Os07g0147900, Ferredoxin--NADP reductase, embryo isozyme, chloroplastic in Oryza sativa

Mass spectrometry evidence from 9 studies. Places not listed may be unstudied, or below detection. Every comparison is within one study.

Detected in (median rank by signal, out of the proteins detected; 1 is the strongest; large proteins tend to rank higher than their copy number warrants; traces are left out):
- seedling  #300 of 4200 (1 study)
- shoot  #320 of 4300 (1 study)
- shoot (Oryza sativa with Rhizoctonia solani)  #330 of 4300 (1 study)
- leaf  #1600 of 6800 (6 studies, 300 to 2800)
- leaf (Oryza sativa with Magnaporthe oryzae)  #1300 of 2300 (1 study)

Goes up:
- Schizotetranychus oryzae infestation vs control, in leaves of greenhouse-grown Oryza sativa cv. Nipponbare plants: 1.7× (n=3)

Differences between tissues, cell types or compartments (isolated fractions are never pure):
- seed vs leaf, in Oryza sativa: 3.4× lower (n=3)